**Human plasma polar metabolites after 4 hours of saline infusion versus pre-infusion, HILIC negative mode**

In the placebo arm of a glucagon infusion study, healthy adults with overweight or obesity received intravenous saline. Plasma taken 4 hours after the infusion started was compared with an overnight-fasted sample drawn just before it. The 4-hour draw was the only one not taken in the overnight fasted state.

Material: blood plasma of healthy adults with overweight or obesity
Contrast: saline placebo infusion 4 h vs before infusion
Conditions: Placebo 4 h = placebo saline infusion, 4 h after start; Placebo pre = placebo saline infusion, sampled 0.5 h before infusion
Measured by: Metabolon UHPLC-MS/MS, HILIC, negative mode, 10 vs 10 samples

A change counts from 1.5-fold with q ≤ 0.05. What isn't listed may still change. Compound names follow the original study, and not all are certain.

Of 106 compounds tested, 3 were higher and 2 lower in “Placebo 4 h” than in “Placebo pre”.

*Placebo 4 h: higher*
3-Hydroxybutyric acid: 3.2x, 10/10 agree; 3-Hydroxysebacic acid: 2.5x, 10/10 agree; Sebacic acid: 1.9x, 10/10 agree.

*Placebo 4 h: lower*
Dihydrocaffeic acid sulfate: 4.8x, 10/10 agree; Pentonic acid (tentative): 1.7x, 10/10 agree.

The ketone body 3-hydroxybutyric acid and the dicarboxylic acids sebacic and 3-hydroxysebacic acid rise, consistent with continued fatty acid oxidation as the morning goes on. Dihydrocaffeic acid sulfate, a metabolite of coffee and plant polyphenols, falls, which likely reflects diet.